## TIA1 TIA1 cytotoxic granule associated RNA binding protein, Sus scrofa

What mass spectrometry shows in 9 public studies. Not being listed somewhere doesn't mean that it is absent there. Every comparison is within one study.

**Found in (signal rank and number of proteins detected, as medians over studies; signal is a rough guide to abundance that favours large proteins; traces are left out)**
pancreatic ductal organoids | #1400 of 8300 (1 study)
proximal colon | #970 of 3500 (1 study)
ileum | #1000 of 3300 (1 study)
duodenum | #1200 of 3500 (1 study)
jejunum | #1400 of 3500 (1 study)
lung | #2400 of 6100 (1 study)
pancreas | #2500 of 6500 (2 studies, 2300 to 2700)
endometrium | #2400 of 5100 (1 study)
stomach fundus | #1600 of 2400 (1 study)
anterior pituitary cells | #3000 of 6400 (1 study)
liver | #3000 of 5600 (1 study)
pituitary gland | #4300 of 6400 (1 study)